## Serum primary metabolites in mice with chronic Toxoplasma gondii infection versus uninfected mice

Adult male C57BL/6 mice were infected intraperitoneally with cysts of the Me49 strain of Toxoplasma gondii. This protozoan parasite establishes a lifelong chronic infection and causes progressive muscle wasting and weight loss that model cachexia. Serum was collected 7 weeks after infection, following a 4-hour fast, and compared with serum from uninfected mice by untargeted GC-TOF mass spectrometry.

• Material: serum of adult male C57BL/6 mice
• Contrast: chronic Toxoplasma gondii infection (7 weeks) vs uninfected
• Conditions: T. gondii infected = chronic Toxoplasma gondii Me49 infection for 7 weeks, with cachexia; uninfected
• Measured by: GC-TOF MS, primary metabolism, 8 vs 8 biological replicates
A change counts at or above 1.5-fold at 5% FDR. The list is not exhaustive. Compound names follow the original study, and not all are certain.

Of 141 compounds tested, 2 were higher and 9 lower in “T. gondii infected” than in “uninfected”.

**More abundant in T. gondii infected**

| Metabolite | Fold |
| --- | --- |
| Pinitol | 2-fold |
| 2-Deoxytetronic acid | 1.8-fold |

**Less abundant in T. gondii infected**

| Molecule | Fold |
| --- | --- |
| Fumaric acid | 3-fold |
| 2-Oxoglutaric acid | 3-fold |
| Malic acid | 3-fold |
| Sorbitol | 2.9-fold |
| 2-Hydroxyglutaric acid | 2.8-fold |
| 2-Ketoisocaproic acid | 2.2-fold |
| Creatinine | 1.9-fold |
| Succinic acid | 1.7-fold |
| 2-Hydroxybutyric acid | 1.5-fold |

Most of the lower metabolites are TCA cycle intermediates (fumarate, 2-oxoglutarate, malate, succinate) or the related 2-hydroxyglutarate. 2-Ketoisocaproate, the transamination product of leucine, is also lower. Shifts in diet-derived compounds such as the plant cyclitol pinitol may reflect feeding or bedding rather than host metabolism.